Homo sapiens UBE4A (Ubiquitin conjugation factor E4 A) (entries 1 to 215 of 645)

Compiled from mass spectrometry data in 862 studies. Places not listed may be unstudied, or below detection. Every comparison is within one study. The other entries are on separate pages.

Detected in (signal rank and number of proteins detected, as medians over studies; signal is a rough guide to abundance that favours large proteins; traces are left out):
  DKFZ-BT66 cells [#400 of 5700 (1 study)]
  DKFZ-BT40 cells [#440 of 5600 (1 study)]
  head and neck squamous cell carcinoma tumor [#800 of 9200 (1 study)]
  NCI-H1568 cells [#1000 of 7200 (1 study)]
  colon cancer cells [#950 of 6100 (1 study)]
  MCF7 and T47D cells [#1000 of 7400 (1 study)]
  KBM-7 cells [#1200 of 7500 (1 study)]
  C-28/I2 cells [#960 of 3800 (1 study)]
  OCI-Ly1 cells [#1400 of 7900 (1 study)]
  SNU-C5 cells (Homo sapiens with Escherichia coli) [#1500 of 9100 (1 study)]
  testis [#1200 of 5700 (1 study)]
  cervical squamous cell carcinoma cells [#1300 of 6300 (1 study)]
  NCI-H660 cells [#1600 of 9500 (1 study)]
  iPSC-derived neural cells [#1500 of 8300 (1 study)]
  LM2 cells [#1400 of 7400 (1 study)]
  LS180 cells [#1800 of 11000 (1 study)]
  RC-K8 cells [#1500 of 7800 (1 study)]
  hepatic progenitor cells [#990 of 3400 (1 study)]
  TEX cells [#1400 of 6800 (1 study)]
  SNU-C5 cells [#1500 of 8000 (1 study)]
  JJN-3 cells [#1600 of 8400 (1 study)]
  iPSC-derived neuronal cells [#1600 of 7600 (1 study)]
  cultured cancer cells [#1700 of 8300 (1 study)]
  NCI-H929 cells [#1700 of 8500 (1 study)]
  1321N1 cells [#1900 of 11000 (1 study)]
  fibroblasts (Homo sapiens with Murine respirovirus) [#1600 of 7300 (1 study)]
  organotypic epidermis [#1600 of 6700 (1 study)]
  KG-1a cells [#1500 of 6000 (1 study)]
  white matter [#1400 of 5200 (2 studies, 990 to 1800)]
  pleura [#1400 of 5500 (1 study)]
  Caco-2 cells (Homo sapiens with Severe acute respiratory syndrome coronavirus 2) [#1400 of 5100 (4 studies, 830 to 1800)]
  HLE-B3 cells [#1300 of 4600 (1 study)]
  CaOV3 cells [#1400 of 5000 (1 study)]
  midbrain organoids [#1500 of 6300 (1 study)]
  GSC456 glioblastoma stem cells [#1600 of 7000 (1 study)]
  retinal pigment epithelium [#1700 of 7100 (1 study)]
  Caco-2 cells [#1400 of 4900 (6 studies, 960 to 2300)]
  kidney tubulointerstitium [#1600 of 6800 (1 study)]
  synovial membrane [#1700 of 7000 (1 study)]
  THP-1 macrophages (Homo sapiens with Vaccinia virus) [#1700 of 7200 (1 study)]
  SCaBER cells [#1500 of 5400 (1 study)]
  COR-L24 cells [#1800 of 8500 (1 study)]
  Huh7 cells (Homo sapiens with Severe acute respiratory syndrome coronavirus 2) [#1700 of 7600 (1 study)]
  T47D cells [#1400 of 5200 (6 studies, 840 to 2100)]
  Panc 10.05 cells [#1500 of 5500 (1 study)]
  MDA-MB-231-LM2 cells [#1500 of 5600 (1 study)]
  RERF-LC-KJ cells [#1200 of 3300 (1 study)]
  Hep3B2.1-7 cells [#1700 of 6600 (1 study)]
  mesenchymal stem cells [#1600 of 6300 (3 studies, 920 to 2500)]
  myotubes [#1400 of 4800 (1 study)]
  293T cells (Homo sapiens with Severe acute respiratory syndrome coronavirus 2) [#1800 of 7600 (1 study)]
  293T cells [#1800 of 7600 (1 study)]
  fibroblasts (Homo sapiens with human cytomegalovirus) [#1700 of 6600 (1 study)]
  fibroblasts (Homo sapiens with Human betaherpesvirus 5) [#1800 of 6900 (1 study)]
  bone marrow stromal stem cells [#1300 of 3700 (1 study)]
  lung microvascular endothelial cells [#1400 of 4600 (1 study)]
  D283 Med cells [#2100 of 9600 (1 study)]
  sperm [#1500 of 5000 (5 studies, 980 to 1900)]
  HMy2.C1R cells [#1900 of 7700 (1 study)]
  MDA-MB-468 cells [#1700 of 6200 (4 studies, 1000 to 2200)]
  SU.86.86 cells [#1900 of 7900 (1 study)]
  LS1034 cells [#1900 of 7900 (1 study)]
  ME-1 cells [#1700 of 5800 (1 study)]
  UM-UC-3 cells [#1400 of 4100 (2 studies, 990 to 1900)]
  prostate cancer cells [#2000 of 8400 (2 studies, 500 to 3600)]
  HPAC cells [#1800 of 6100 (1 study)]
  medulloblastoma [#2000 of 7700 (2 studies, 1800 to 2100)]
  SNU-423 cells [#1800 of 6600 (1 study)]
  NALM-6 cells [#2000 of 8100 (1 study)]
  differentiated neural progenitor cells [#1700 of 5900 (1 study)]
  placenta barrier model [#1900 of 7000 (1 study)]
  Ewing sarcoma cells [#2000 of 7300 (1 study)]
  CA1 region of hippocampus [#1700 of 5300 (1 study)]
  WM239A cells [#2000 of 7200 (1 study)]
  prostate tumor orthograft (Homo sapiens with Mus musculus) [#1300 of 3000 (1 study)]
  granulosa cells [#1700 of 5200 (2 studies, 1300 to 2100)]
  cortical organoids [#1600 of 4900 (3 studies, 1600 to 2100)]
  OECM-1 cells [#1900 of 6700 (1 study)]
  HCCLM3 cells [#1800 of 5800 (1 study)]
  BT-549 cells [#2000 of 7000 (3 studies, 1700 to 3100)]
  KG-1 cells [#1800 of 6000 (1 study)]
  low-grade serous ovarian cancer cells [#1400 of 3400 (1 study)]
  medulloblastoma tumor [#2200 of 8300 (1 study)]
  entorhinal cortex [#1700 of 4800 (1 study)]
  SW1463 cells [#2200 of 8600 (1 study)]
  A673 cells [#1800 of 5900 (2 studies, 1700 to 2000)]
  HMC3 cells [#2200 of 8100 (2 studies, 2000 to 2300)]
  HFFF-TERT fibroblasts (Homo sapiens with Human betaherpesvirus 5) [#2000 of 7000 (2 studies, 2000 to 2100)]
  hTERT RPE-1 cells [#2200 of 7800 (2 studies, 2100 to 2300)]
  lymphoma cell lines [#2300 of 9100 (1 study)]
  Ishikawa cells [#2000 of 6800 (1 study)]
  BT-20 cells [#1900 of 6000 (2 studies, 1500 to 2300)]
  PC-3 cells [#1900 of 5800 (10 studies, middle half 1700 to 2100)]
  kidney cortex [#1900 of 6200 (1 study)]
  PNT1A cells [#1800 of 5300 (1 study)]
  GAMG cells [#2100 of 7000 (2 studies, 1900 to 2300)]
  A-498 cells [#2100 of 7400 (1 study)]
  HCT-15 cells [#1800 of 5400 (1 study)]
  colorectal cancer organoids [#2000 of 6200 (3 studies, 1700 to 2200)]
  SaOS-2 cells [#1800 of 5400 (2 studies, 1200 to 2400)]
  glioblastoma cells [#2100 of 6800 (4 studies, 1600 to 2600)]
  A549 cells (Homo sapiens with Influenza A virus) [#2300 of 8600 (3 studies, 2100 to 2600)]
  NB1 cells [#2300 of 8300 (2 studies, 1700 to 2800)]
  BxPC-3 cells [#1500 of 3400 (2 studies, 1000 to 1900)]
  H1299 cells [#2200 of 7500 (2 studies, 1600 to 2700)]
  HepaRG cells [#1200 of 2200 (1 study)]
  MCF-7 cells [#1800 of 5000 (27 studies, middle half 1200 to 2100)]
  kidney tubular epithelial cells [#2400 of 9200 (1 study)]
  N/TERT-1 keratinocytes [#2100 of 6900 (1 study)]
  perirhinal cortex [#1800 of 4900 (1 study)]
  mammary xenograft tumor (Homo sapiens with Mus musculus) [#2300 of 8100 (1 study)]
  trigeminal ganglion [#1200 of 2300 (1 study)]
  gastric cancer cell lines [#2200 of 7500 (1 study)]
  HFFF-TERT fibroblasts [#2100 of 6900 (2 studies, 1900 to 2400)]
  iPSC-derived retinal pigment epithelium [#2200 of 7600 (1 study)]
  H441 cells [#2200 of 7700 (2 studies, 1700 to 2800)]
  Hs 578T cells [#1900 of 5600 (2 studies, 1700 to 2100)]
  MFM223 and MDA-MB-231 cells [#2100 of 6900 (1 study)]
  proximal tubular epithelial cells [#2000 of 6400 (1 study)]
  Flp-In T-REx 293 cells [#2300 of 8300 (1 study)]
  NCI-H1975 cells [#2300 of 7900 (1 study)]
  Mono-Mac-6 cells [#2000 of 6000 (1 study)]
  embryonic stem cells [#2200 of 7200 (5 studies, 1900 to 4100)]
  JHOC-5 cells [#2100 of 6900 (2 studies, 1900 to 2400)]
  SET-2 cells [#2000 of 5900 (1 study)]
  iris [#1400 of 2800 (1 study)]
  Calu-3 cells (Homo sapiens with Severe acute respiratory syndrome coronavirus 2) [#2200 of 7400 (4 studies, 1600 to 3600)]
  SCC13 cells [#1700 of 4400 (1 study)]
  KYSE-270 cells [#2400 of 8300 (1 study)]
  NCI-H292 cells [#2000 of 6000 (1 study)]
  prefrontal cortex [#2400 of 8500 (1 study)]
  cholangiocytes [#2300 of 7500 (1 study)]
  HT-1080 cells [#2400 of 8500 (2 studies, 2400 to 2500)]
  Huh1 cells [#2000 of 5900 (2 studies, 1000 to 3000)]
  LNCaP cells [#2100 of 6100 (6 studies, 1800 to 2500)]
  mammary epithelial and breast cancer cell lines [#1700 of 4300 (1 study)]
  Jurkat cells [#2100 of 6500 (13 studies, middle half 2100 to 2500)]
  HFFF-TERT fibroblasts (Homo sapiens with Vaccinia virus) [#2200 of 6900 (2 studies, 1900 to 2500)]
  SK-N-BE(2) cells [#2200 of 6600 (2 studies, 2000 to 2400)]
  SNU-387 cells [#2100 of 6300 (2 studies, 380 to 3900)]
  HEL92.1.7 cells [#2100 of 5800 (1 study)]
  liver spheroids [#2100 of 5900 (1 study)]
  LP-1 cells [#2400 of 8100 (1 study)]
  enteroids [#2200 of 6300 (1 study)]
  HEK293 Flp-In cells [#2500 of 8400 (1 study)]
  cancer-associated fibroblasts [#2200 of 6700 (2 studies, 1600 to 2900)]
  OVSAHO cells [#1900 of 5000 (1 study)]
  intestinal epithelial cell monolayers [#2000 of 5500 (1 study)]
  HL-60 cells [#2000 of 5500 (4 studies, 1600 to 2300)]
  HFFF-TERT fibroblasts (Homo sapiens with human cytomegalovirus) [#2100 of 5800 (1 study)]
  brain [#1900 of 4900 (4 studies, 1700 to 2100)]
  PSN1 cells [#2600 of 8900 (1 study)]
  LNCaP AI cells [#2300 of 6700 (1 study)]
  HaCaT cells [#2600 of 8400 (3 studies, 2500 to 3400)]
  heart left ventricle [#2100 of 5500 (3 studies, 1900 to 2400)]
  pancreatic cancer cells [#2200 of 6300 (3 studies, 2100 to 3400)]
  UT-7 cells [#2100 of 5900 (1 study)]
  primary hepatocytes [#2100 of 5400 (2 studies, 1900 to 2200)]
  Huh7 cells [#2400 of 7400 (9 studies, middle half 2000 to 2800)]
  epithelial cells [#1500 of 2900 (1 study)]
  glioma stem cells [#2400 of 7000 (3 studies, 1700 to 2400)]
  A431 cells [#2500 of 8000 (2 studies, 2000 to 3100)]
  MM6 cells [#2200 of 5900 (1 study)]
  pancreatic tumor [#2600 of 8200 (2 studies, 2500 to 2700)]
  blood [#1700 of 3400 (1 study)]
  HFFF2 cells [#2300 of 6700 (1 study)]
  A549 cells (Homo sapiens with Human adenovirus C serotype 5) [#2100 of 5600 (1 study)]
  iPSC-derived microglia [#2300 of 6700 (2 studies, 2000 to 2700)]
  KM12 cells [#2100 of 5500 (2 studies, 2000 to 2200)]
  hepatic stellate cells [#2300 of 6400 (1 study)]
  BLM cells [#2500 of 7700 (1 study)]
  lentoid bodies [#2700 of 8700 (1 study)]
  TT cells [#2600 of 8100 (1 study)]
  OVCAR-3 cells [#2700 of 8700 (2 studies, 2600 to 2800)]
  skeletal muscle myotubes [#1700 of 3400 (2 studies, 1200 to 2200)]
  SK-N-BE(2) cells (Homo sapiens with Human alphaherpesvirus 3) [#2200 of 5600 (1 study)]
  skin fibroblasts [#2200 of 5700 (3 studies, 1600 to 3300)]
  K029A cells [#2400 of 6600 (1 study)]
  RS4;11 cells [#2200 of 5800 (1 study)]
  BJ-5ta cells [#2300 of 6400 (1 study)]
  NB4 cells [#2000 of 4900 (2 studies, 1800 to 2300)]
  MOLM-13 cells [#2200 of 5800 (3 studies, 1600 to 3000)]
  kidney endothelial cells [#2700 of 8500 (1 study)]
  RKO cells [#2300 of 5900 (7 studies, 2000 to 2800)]
  OPM-2 cells [#2600 of 8100 (1 study)]
  A375 cells [#2300 of 6000 (12 studies, middle half 2000 to 2600)]
  astrocytes [#2200 of 5600 (1 study)]
  HCT116 cells [#2300 of 6000 (25 studies, middle half 2000 to 2800)]
  temporal cortex [#2000 of 4800 (2 studies, 1900 to 2200)]
  H4 cells [#2100 of 5100 (1 study)]
  K562 cells [#2300 of 6100 (21 studies, middle half 2000 to 2700)]
  HUVEC [#2400 of 6500 (5 studies, 2000 to 3100)]
  anterior lens capsule [#2200 of 5500 (1 study)]
  SK-MEL-28 cells [#3100 of 11000 (1 study)]
  iPSC-derived astrocytes [#2500 of 6800 (4 studies, 1800 to 2800)]
  retina [#1900 of 4100 (2 studies, 1400 to 2400)]
  hepatocytes [#2000 of 4300 (6 studies, 1700 to 2600)]
  U937 cells [#2300 of 6100 (4 studies, 1600 to 3400)]
  1BR3-hTERT cells [#2600 of 7400 (1 study)]
  lung endothelial cells [#2800 of 8500 (1 study)]
  patient-derived tumoroids [#2500 of 6600 (1 study)]
  astrocytes (Homo sapiens with Severe acute respiratory syndrome coronavirus 2) [#2300 of 5600 (1 study)]
  BT-474 cells [#2300 of 5800 (4 studies, 1500 to 3500)]
  Calu-3 cells [#2600 of 7400 (2 studies, 1600 to 3600)]
  astrocytes (Homo sapiens with Human immunodeficiency virus 1 with Severe acute respiratory syndrome coronavirus 2) [#2300 of 5600 (1 study)]
  SW620 cells [#2500 of 6700 (4 studies, 2400 to 3100)]
  T24 cells [#2400 of 6400 (2 studies, 1900 to 2900)]
  SUM159PT cells [#2300 of 5600 (5 studies, 1800 to 3500)]
  telencephalic organoids [#2300 of 5900 (1 study)]
  RT-112 cells [#1500 of 2600 (2 studies, 1500 to 1600)]
  MM.1S cells [#2400 of 6400 (6 studies, 1800 to 3000)]
  SH-SY5Y cells [#2600 of 7500 (12 studies, middle half 2500 to 3000)]
  Merkel cell carcinoma xenograft tumor (Homo sapiens with Mus musculus) [#3200 of 11000 (1 study)]
  dermal microvascular endothelial cells [#2500 of 6700 (2 studies, 1900 to 3100)]
  fibroblasts [#2600 of 7000 (4 studies, 1600 to 3300)]